# DEG11, light-harvesting chlorophyll-protein complex II subunit B1, LIGHT-HARVESTING CHLOROPHYLL-PROTEIN COMPLEX II SUBUNIT B1 in Arabidopsis thaliana [AT2G34430.1]

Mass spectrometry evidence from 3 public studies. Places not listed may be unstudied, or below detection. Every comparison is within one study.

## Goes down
rosette leaves of 7-week-old Arabidopsis thaliana Col-0 plants grown in short days | gnat7 knockout vs wild type | 1.5× (n=4)
shoots of 14-day-old Arabidopsis thaliana seedlings grown on MS Gelzan plates | proUBQ10::sfGFP-MfnG (OMY-producing) vs wild type | 2.7× (n=3)

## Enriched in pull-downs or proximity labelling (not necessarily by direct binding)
streptavidin pull-downs from 7-day-old Arabidopsis thaliana seedlings expressing TurboID-Venus-ROP6 vs streptavidin pull-downs from 7-day-old Arabidopsis thaliana seedlings expressing TurboID-YFP | TurboID-ROP6 pull-down vs TurboID-YFP alone, both mock-treated | 4× (n=3)